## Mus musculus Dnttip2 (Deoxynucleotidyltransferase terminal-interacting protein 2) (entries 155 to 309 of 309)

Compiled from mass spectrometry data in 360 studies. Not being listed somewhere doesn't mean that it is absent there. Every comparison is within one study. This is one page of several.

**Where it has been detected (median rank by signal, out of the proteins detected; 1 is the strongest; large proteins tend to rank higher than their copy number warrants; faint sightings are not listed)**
  testis	rank 3600 of 8400 (3 studies, 1400 to 6600)
  dorsal root ganglion	rank 3700 of 8800 (2 studies, 2700 to 4800)
  Pfa1 cells	rank 2500 of 4100 (1 study)
  osteoclasts	rank 2400 of 3500 (1 study)
  retinal progenitor cells	rank 2800 of 4700 (1 study)
  macrophages	rank 3000 of 5500 (2 studies, 2600 to 3400)
  astrocytes	rank 3300 of 6800 (2 studies, 3300 to 3400)
  mast cells	rank 3300 of 6600 (1 study)
  neocortex	rank 2900 of 5100 (1 study)
  GT1-7 cells	rank 2600 of 4200 (1 study)
  glomeruli	rank 4100 of 9700 (1 study)
  brown adipose tissue	rank 3700 of 7900 (1 study)
  kidney glomerulus	rank 3900 of 8800 (1 study)
  neural retina	rank 3300 of 6200 (2 studies, 2400 to 4200)
  round spermatids	rank 3500 of 7000 (1 study)
  pancreas	rank 3700 of 7400 (2 studies, 2900 to 4400)
  podocytes	rank 3700 of 7400 (1 study)
  glomerulus	rank 3400 of 6300 (3 studies, 100 to 4100)
  visceral adipose tissue	rank 4000 of 8700 (1 study)
  forebrain excitatory neurons	rank 3000 of 4700 (1 study)
  gastric epithelial cells	rank 2900 of 4400 (1 study)
  glomerular endothelial cells	rank 2800 of 4000 (1 study)
  cortical GFP-negative cells	rank 3100 of 4700 (1 study)
  subcutaneous adipose tissue	rank 4200 of 8700 (1 study)
  skin fibroblasts	rank 3400 of 5400 (1 study)
  cortical neurons (Mus musculus with West Nile virus)	rank 3300 of 4800 (1 study)
  cortical astrocytes	rank 3800 of 6500 (1 study)
  blood myeloid cells	rank 3700 of 6000 (1 study)
  intestinal epithelial cells	rank 4100 of 7300 (1 study)
  cultured microglia	rank 4100 of 7000 (1 study)
  splenic red pulp macrophages	rank 4000 of 6400 (1 study)
  diaphragm	rank 4000 of 6100 (1 study)
  brain	rank 4500 of 7800 (7 studies, 360 to 5900)
  peritoneal macrophages	rank 4200 of 6800 (1 study)
  hippocampus	rank 4700 of 8400 (1 study)
  thoracic aorta	rank 4700 of 7900 (1 study)
  forebrain	rank 4600 of 7600 (1 study)
  gonadal adipose tissue	rank 4300 of 6400 (1 study)
  pancreatic islets	rank 5000 of 8400 (3 studies, 4100 to 5100)
  adipose tissue	rank 4500 of 6500 (1 study)
  striatum	rank 5500 of 8800 (1 study)

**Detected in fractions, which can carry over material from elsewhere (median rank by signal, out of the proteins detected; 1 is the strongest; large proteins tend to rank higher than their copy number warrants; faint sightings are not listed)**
  pluripotent stem cells, chromatin	rank 160 of 5600 (1 study)
  embryonic stem cells, mitotic chromosomes	rank 160 of 3100 (1 study)
  embryonic stem cells, nucleus	rank 210 of 4900 (2 studies, 67 to 360)
  C2C12 cells, nucleus	rank 340 of 5800 (1 study)
  embryonic stem cells, chromatin	rank 270 of 3400 (6 studies, 88 to 320)
  leptotene/zygotene spermatocytes, chromatin	rank 280 of 1700 (1 study)
  early differentiated embryonic stem cells, chromatin	rank 500 of 4200 (1 study)
  forebrain excitatory neurons, nucleus	rank 400 of 2100 (1 study)
  mesothelial cells, membranes	rank 660 of 6000 (1 study)
  epiblast stem cells, chromatin	rank 640 of 4000 (1 study)
  liver, pericentric heterochromatin	rank 570 of 2100 (1 study)
  iKras PDAC cells, RNA-bound proteins (OOPS interface)	rank 650 of 2600 (1 study)
  T-cell blasts, exosomes	rank 850 of 3500 (1 study)
  stem cells, chromatin	rank 1000 of 4600 (1 study)
  embryonic stem cells, nuclear extract	rank 1100 of 3800 (1 study)
  small intestinal epithelial cells, membranes	rank 1500 of 6400 (1 study)

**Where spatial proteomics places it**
  nucleus	liver, tibialis anterior muscle
  nucleus, non-chromatin	E14TG2a cells

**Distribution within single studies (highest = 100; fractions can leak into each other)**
  blastocyst 100, morula 54, 8-cell embryo 38, 4-cell embryo 18, down to late 2-cell embryo 16
  microglia 100, BV-2 cells 80, cultured microglia 16
  lung 100, liver 100, small intestine 95, subcutaneous white adipose tissue 94, down to spleen 49
  dorsal root ganglion 100, paw skin 61, sciatic nerve 51, dorsal spinal cord 31
  fractions of neural stem cells: nucleus 100, whole 9, cytosol 3

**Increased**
  mouse oocytes and preimplantation embryos | 8-cell embryo vs 4-cell embryo | 2.1× (n=3)
  primary B cells from mouse lymph nodes | activated vs naive | 2× (n=3)
  blastocysts from C57BL/6J female x PWK/PhJ male mice, cultured in vitro from 8-cell embryos vs full-grown oocytes of C57BL/6J female mice | blastocyst vs full-grown oocyte | quantified only in Blastocyst (n=2)
  decellularized extracellular matrix of colon from mice | DSS colitis day 80 vs healthy | 2.4× (n=5)
  EpCAM+ colonic epithelial cells sorted from distal colon of C57BL/6 mice | wild-type C. rodentium-attached cells (6 dpi) vs uninfected | 1.8× (n=3)
  EpCAM+ colonic epithelial cells sorted from distal colon of C57BL/6 mice | CRM12 C. rodentium-attached cells (6 dpi) vs uninfected | 2× (n=3)
  mouse embryonic fibroblasts and early iPSC colonies during reprogramming with Yamanaka factors | CYLD-deficient vs wild-type, day 4 of reprogramming | 1.7× (n=3)
  immortalized bone-marrow-derived macrophages from mice | Pam3CSK4 priming then transfected lipid IVa vs untreated | 1.7× (n=3)
  intestinal epithelial cells isolated from the colon of mice | wild-type Citrobacter rodentium infection vs uninfected | 2.2× (n=2)
  liver of mice | liver-specific Lonp1 knockout vs wild type | 2× (n=3)
  mouse MBEC4 brain microvascular endothelial cells | low arginine vs normal arginine medium, both with DMSO | 1.6× (n=3)
  mouse MBEC4 brain microvascular endothelial cells | low arginine vs normal arginine medium, both with GCN2iB | 1.6× (n=3)
  mouse embryonic fibroblast (MEF) cells | osmotic stress (sucrose 450 mosm/L, 24 h) vs control medium, both Bpgm knockdown | 1.7× (n=5)
  mouse NIH-3T3 fibroblasts | valinomycin vs vehicle | 3.9× (n=3)
  retina of Gpatch11 wild-type and mutant mice, total lysate (input) | homozygous Gpatch11 exon 4 deletion mutant vs wild type | 2.3× (n=4)
  right ventricle of mice | Pkp2 conditional knockout vs control | 1.4× (n=5)

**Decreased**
  EpCAM+ colonic epithelial cells sorted from distal colon of C57BL/6 mice | C. rodentium-attached vs non-attached cells, wild-type infection at 6 dpi | 1.6× (n=3)
  chromatin purified by SPACE from 46C mouse embryonic stem cells | 2i + LIF medium vs serum + LIF medium | 1.6× (n=2)
  mouse EPP2 pancreatic cancer cells with doxycycline-induced Cas9 | Elp3 knockout vs control, both with 50 nM rapamycin | 1.6× (n=5)
  neutrophils differentiated from mouse Hoxb8 cells for 4 days vs mouse Hoxb8 cell-derived progenitors, before differentiation | day 4 neutrophils vs day 0 progenitors, control cells | 5.6× (n=3)
  mini-gut organoids grown from mouse Lgr5+ intestinal stem cells in Matrigel | differentiated enterocyte-like state (Wnt inhibition with IWP-2) vs crypt-like state (Wnt stimulation with CHIR99021) | 5.6× (n=3)
  mini-gut organoids grown in Matrigel from mouse Lgr5+ intestinal stem cells | differentiated (Wnt inhibition, IWP-2) vs crypt-like (Wnt stimulation, CHIR99021) | 5.5× (n=3)
  kidney of C57BL/6J mice | 4 weeks vs 1 week of age | 1.7× (n=10)
  quiescent primary lung fibroblasts from mice, grown to confluence in culture | 450 mOsm/l medium vs 350 mOsm/l control, both at 37 °C | 1.4× (n=2)
  quiescent primary lung fibroblasts from mice, grown to confluence in culture | 32 °C vs 37 °C, both in 350 mOsm/l medium | 1.4× (n=2)
  mouse MH22a hepatoma cells | tirapazamine-resistant subline (kept in 5 µM tirapazamine) vs parental line | 1.5× (n=3)
  oocytes isolated from mouse ovaries | postnatal day 15 vs day 10 | quantified only in P10 (n=6)
  pancreatic islets of female mice | beta-cell Vps41 knockout vs floxed control | 1.6× (n=3)
  primary hepatocytes isolated from liver of adult male C57BL/6NTac mice and 2D-cultured vs liver of adult male C57BL/6NTac mice | 24 h 2D culture of primary hepatocytes vs whole liver | 1.8× (n=8)
  sorted male germ cells from mouse testis | zygotene vs leptotene spermatocytes | 1.5× (n=3)

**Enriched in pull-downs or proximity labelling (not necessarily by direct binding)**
  anti-FLAG pull-downs from nuclear extracts of mouse E14 embryonic stem cells | Mta3-FLAG pull-down vs untagged control pull-down | quantified only in Mta3 bait (n=3, technical repeats)
  mitotic lysate pellet of metaphase-arrested mouse E14Tg2a embryonic stem cells | flow-sorted mitotic chromosomes vs mitotic lysate pellet | 4.8× (n=3)
  streptavidin pull-downs of biotinylated proteins from S-phase synchronized mouse NIH3T3 cells | MCM2-TurboID pull-down vs control | 89× (n=2)
  streptavidin pull-downs of biotinylated proteins from S-phase synchronized mouse NIH3T3 cells | POLE3-TurboID pull-down vs control | 110× (n=2)
  streptavidin pull-downs of biotinylated proteins from S-phase synchronized mouse NIH3T3 cells | POLE4-TurboID pull-down vs control | 27× (n=2)
  nucleic acid affinity pull-downs from lysates of mouse RAW 264.7 macrophages | double-stranded ISD vs single-stranded ISD DNA | 2.7× (n=4)
  anti-EED pull-downs from mouse trophoblast stem cells | EED pull-down from wild-type vs Eed knockout cells | 5.1× (n=3)

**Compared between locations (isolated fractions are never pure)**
  Mus musculus | isolated brain endothelial cells vs full brain tissue | quantified only in Brain endothelial cells (n=4)
  Mus musculus | dorsal spinal cord vs dorsal root ganglia | 3.2× lower (n=6)
  fractions of E14 mouse embryonic stem cells | nuclear extract vs cytosolic fraction | quantified only in Nuclear extract (n=2)
  Mus musculus | villi vs crypts, both pair-fed | 2.1× lower (n=7)
  Mus musculus | kidney vs brain | 1.4× higher (n=2)
  Mus musculus nuclear extract | kidney vs liver, ZT4 | 1.7× lower (n=3)
  Mus musculus nuclear extract | kidney vs liver, ZT10 | 2.3× lower (n=3)
  Mus musculus | liver vs brain | 1.6× higher (n=2)
  Mus musculus | liver vs brain | 1.7× higher (n=2)
  Mus musculus nuclear extract | lung vs liver, ZT7 | 2.8× lower (n=3)
  mouse neural stem cells | nucleus vs whole cell input | 10× higher (n=4)
  mouse neural stem cells | nucleus vs cytosol | 26× higher (n=4)
  Mus musculus | sorted mast cells vs total peritoneal exudate cells | 2.2× lower (n=6)
  Mus musculus | outer nuclear layer vs photoreceptor segments, in control mice | 4.8× higher (n=6)
  Mus musculus T-cell blasts | exosomes vs parental cell lysate | 4.8× lower (n=3)
  Mus musculus T-cell blasts | exosomes vs parental cell lysate | 4.9× higher (n=3)

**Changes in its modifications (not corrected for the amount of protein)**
  S108 phosphorylation (Q8R2M2): mouse Ba/F3 pro-B cells expressing JAK2 | ruxolitinib and EPO vs EPO alone, wild-type JAK2 | 2.4× lower (n=4)
  S108 phosphorylation (Q8R2M2): mouse Ba/F3 pro-B cells expressing JAK2 V617F | Ybx1 shRNA knockdown vs non-targeting shRNA | 1.5× lower (n=4)
  S133 phosphorylation (Q8R2M2): mouse 3T3-L1 adipocytes differentiated in culture | dexamethasone vs untreated, both insulin-stimulated | 2× higher (n=4)
  S133 and/or S137 phosphorylation (Q8R2M2): mouse Ba/F3 pro-B cells expressing JAK2 | EPO vs untreated, wild-type JAK2 | 1.9× lower (n=4)
  S133 and/or S137 and/or S140 phosphorylation (Q8R2M2): mouse Ba/F3 pro-B cells expressing JAK2 V617F | Ybx1 shRNA knockdown vs non-targeting shRNA | 1.5× lower (n=4)
  S137 phosphorylation (Q8R2M2): mouse 3T3-L1 adipocytes differentiated in culture | dexamethasone vs untreated, both insulin-stimulated | 2× higher (n=4)
  S140 phosphorylation (Q8R2M2): mouse 3T3-L1 adipocytes differentiated in culture | dexamethasone vs untreated, both insulin-stimulated | 2.8× higher (n=4)
  S140 phosphorylation (Q8R2M2): mouse 3T3-L1 adipocytes differentiated in culture | dexamethasone vs untreated, both unstimulated | 3.3× higher (n=4)
  S140 phosphorylation (Q8R2M2): mouse Ba/F3 pro-B cells expressing JAK2 | EPO vs untreated, wild-type JAK2 | 1.6× lower (n=4)
  S17 phosphorylation (Q8R2M2): mouse embryonic stem cells (E14TG2a) differentiated towards epiblast-like cells | 72 h of epiblast-like cell induction vs untreated | 5.4× higher (n=4)
  S178 phosphorylation (Q8R2M2): mouse Ba/F3 pro-B cells expressing JAK2 V617F | Ybx1 shRNA knockdown vs non-targeting shRNA | 4× higher (n=4)
  S261 phosphorylation (Q8R2M2): mouse Ba/F3 cells expressing FLT3-ITD with the insertion in the juxtamembrane domain | quizartinib (24 h) vs untreated | 3× lower (n=4)
  S300 phosphorylation (Q8R2M2): ULK1/ULK2 double knockout mouse embryonic fibroblasts | HBSS starvation (1 h) vs fed DMEM, in ULK1-re-expressing cells | 1.6× higher (n=5)
  S300 phosphorylation (Q8R2M2): ULK1/ULK2 double knockout mouse embryonic fibroblasts | human ULK1 re-expression vs vector control, both starved in HBSS | 3.1× higher (n=5)
  S300 phosphorylation (Q8R2M2): cultured hippocampal neurons from mouse embryos (DIV21) | high KCl (56 mM, 5 min) vs low KCl (5.6 mM, 5 min) | 1.7× higher (n=4)
  S336 phosphorylation (Q8R2M2): mouse Ba/F3 pro-B cells expressing JAK2 | JAK2 V617F vs wild-type JAK2, both untreated | 2.7× lower (n=4)
  S352 phosphorylation (Q8R2M2): mouse 3T3-L1 adipocytes differentiated in culture | TNF vs untreated, both insulin-stimulated | 2.9× higher (n=4)
  S352 phosphorylation (Q8R2M2): mouse 3T3-L1 adipocytes differentiated in culture | TNF vs untreated, both unstimulated | 2.8× higher (n=4)
  S352 phosphorylation (Q8R2M2): mouse embryonic stem cells (E14TG2a) differentiated towards epiblast-like cells | 6 h of epiblast-like cell induction vs untreated | quantified only in 6 h (n=4)
  S353 phosphorylation (Q8R2M2): mouse 3T3-L1 adipocytes differentiated in culture | TNF vs untreated, both insulin-stimulated | 2.9× higher (n=4)
  S353 phosphorylation (Q8R2M2): mouse Ba/F3 pro-B cells expressing JAK2 | EPO vs untreated, wild-type JAK2 | 3.3× higher (n=4)
  S353 phosphorylation (Q8R2M2): mouse Ba/F3 cells expressing FLT3-ITD with the insertion in the juxtamembrane domain | quizartinib (24 h) vs untreated | 2.3× lower (n=4)
  S37 phosphorylation (Q8R2M2): mouse 3T3-L1 adipocytes differentiated in culture | dexamethasone vs untreated, both unstimulated | 2.2× higher (n=4)
  S37 phosphorylation (Q8R2M2): quiescent primary lung fibroblasts from mice, grown to confluence in culture | 450 mOsm/l medium vs 350 mOsm/l control, both at 37 °C | 1.6× lower (n=2)
  S39 phosphorylation (Q8R2M2): mouse 3T3-L1 adipocytes differentiated in culture | dexamethasone vs untreated, both unstimulated | 2.2× higher (n=4)
  S416 phosphorylation (Q8R2M2): mouse 3T3-L1 adipocytes differentiated in culture | dexamethasone vs untreated, both insulin-stimulated | 1.5× higher (n=4)
  S42 phosphorylation (Q8R2M2): mouse 3T3-L1 adipocytes differentiated in culture | dexamethasone vs untreated, both unstimulated | 2.2× higher (n=4)
  S454 and/or S457 phosphorylation (Q8R2M2): mouse Ba/F3 pro-B cells expressing JAK2 V617F | Ybx1 shRNA knockdown vs non-targeting shRNA | 2.5× higher (n=4)
  S476 phosphorylation (Q8R2M2): quiescent primary lung fibroblasts from mice, grown to confluence in culture | 450 mOsm/l medium vs 350 mOsm/l control, both at 37 °C | 1.5× lower (n=2)
  S476 phosphorylation (Q8R2M2): quiescent primary lung fibroblasts from mice, grown to confluence in culture | 32 °C vs 37 °C, both in 350 mOsm/l medium | 1.5× lower (n=2)
  S512 phosphorylation (Q8R2M2): mouse 3T3-L1 adipocytes differentiated in culture | dexamethasone vs untreated, both insulin-stimulated | 1.8× higher (n=4)
  S512 phosphorylation (Q8R2M2): mouse 3T3-L1 adipocytes differentiated in culture | dexamethasone vs untreated, both unstimulated | 1.8× higher (n=4)
  S71 phosphorylation (Q8R2M2): mouse Ba/F3 pro-B cells expressing JAK2 | ruxolitinib and EPO vs EPO alone, wild-type JAK2 | 1.7× higher (n=4)
  S76 phosphorylation (Q8R2M2): mouse Ba/F3 pro-B cells expressing JAK2 | ruxolitinib and EPO vs EPO alone, wild-type JAK2 | 1.6× higher (n=4)
  S80 phosphorylation (Q8R2M2): mouse Ba/F3 pro-B cells expressing JAK2 | ruxolitinib and EPO vs EPO alone, wild-type JAK2 | 1.7× higher (n=4)
  T252 phosphorylation (Q8R2M2): mouse 3T3-L1 adipocytes differentiated in culture | dexamethasone vs untreated, both unstimulated | 5.7× higher (n=4)
  T612 phosphorylation (Q8R2M2): ULK1/ULK2 double knockout mouse embryonic fibroblasts | HBSS starvation (1 h) vs fed DMEM, in ULK1-re-expressing cells | 1.9× lower (n=5)
  Y253 phosphorylation (Q8R2M2): mouse 3T3-L1 adipocytes differentiated in culture | dexamethasone vs untreated, both unstimulated | 1.8× higher (n=4)